Bacillus subtilis NADH dehydrogenase (ahpF) [P42974]

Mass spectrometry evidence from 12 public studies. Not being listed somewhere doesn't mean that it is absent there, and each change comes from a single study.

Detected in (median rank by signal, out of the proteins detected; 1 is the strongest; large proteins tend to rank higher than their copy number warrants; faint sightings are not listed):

- cultured cells; #190 of 1700 (7 studies, 3 to 310)
- pellicle biofilm; #240 of 2500 (1 study)
- spores; #240 of 1300 (1 study)
- spores and germinating cells; #260 of 1500 (1 study)

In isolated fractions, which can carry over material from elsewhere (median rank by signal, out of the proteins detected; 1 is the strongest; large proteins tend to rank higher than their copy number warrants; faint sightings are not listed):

- cultured cells, cytosol; #100 of 930 (2 studies, 11 to 200)
- cultured cells, soluble fraction; #140 of 1700 (1 study)

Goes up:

- 3% ethanol (60 min) vs untreated — Bacillus subtilis PY79 wild-type cells — 3.1-fold (n=3)
- 3% ethanol (60 min) vs untreated, in stressosome deletion strain — Bacillus subtilis PY79 cells with clean deletion of rsbRA-rsbS and all other stressosome components — 2.8-fold (n=3)
- 3% ethanol (60 min) vs untreated, in rsbRA/rsbS stop-codon strain — Bacillus subtilis PY79 cells with stop codons in rsbRA and rsbS and deletion of other stressosome components — 3.1-fold (n=3)
- transition phase vs late exponential phase, wild type — Bacillus subtilis 168 cells grown in LB — 2.2-fold (n=4)
- transition phase vs late exponential phase, (p)ppGpp0 ymcA double mutant — Bacillus subtilis 168 cells grown in LB — 1.6-fold (n=4)
- 20 h vs 8 h of biofilm growth — pellicle biofilm of Bacillus subtilis NCIB 3610 — 3-fold (n=3)
- 32 h vs 8 h of biofilm growth — pellicle biofilm of Bacillus subtilis NCIB 3610 — 3.4-fold (n=3)